Title: Dmel\CG2064 (NADP-retinol dehydrogenase) in Drosophila melanogaster [A1Z729]

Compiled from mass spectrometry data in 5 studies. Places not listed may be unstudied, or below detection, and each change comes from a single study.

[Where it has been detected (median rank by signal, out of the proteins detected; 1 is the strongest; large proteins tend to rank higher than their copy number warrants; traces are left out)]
- whole body: rank 1000 of 4300 (2 studies, 960 to 1100)

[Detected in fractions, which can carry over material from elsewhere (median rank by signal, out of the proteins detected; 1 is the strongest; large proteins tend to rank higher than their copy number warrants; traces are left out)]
- L2-4 cells, soluble nuclear extract: rank 230 of 3800 (1 study)
- L2-4 cells, membranes: rank 230 of 3900 (1 study)
- L2-4 cells, final pellet: rank 240 of 3300 (1 study)
- Kc167 cells, nucleus: rank 270 of 3600 (1 study)
- L2-4 cells, chromatin: rank 390 of 3400 (1 study)
- L2-4 cells, cytoplasm: rank 780 of 3300 (1 study)

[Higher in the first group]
- POLγ exonuclease-deficient mtDNA mutator vs tamas wild-type control [fat body of third instar Drosophila melanogaster larvae]: 3.6× (n=4)